GLMP – Glycosylated lysosomal membrane protein in Canis lupus

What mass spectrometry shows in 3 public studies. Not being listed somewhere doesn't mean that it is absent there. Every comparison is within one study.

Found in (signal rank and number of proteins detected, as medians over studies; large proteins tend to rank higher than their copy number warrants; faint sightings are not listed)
endothelial colony-forming cells | no. 3400 of 7200 (1 study)

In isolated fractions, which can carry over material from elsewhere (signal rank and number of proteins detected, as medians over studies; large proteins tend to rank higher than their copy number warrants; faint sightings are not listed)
dog uterine stromal cells, extracellular vesicles | no. 570 of 2200 (1 study)

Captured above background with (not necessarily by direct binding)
claudin 18.1 pull-down vs GFP alone — anti-GFP pull-downs from MDCK-C7 cells expressing tagged human claudins or GFP — quantified only in Claudin 18.1 (n=4)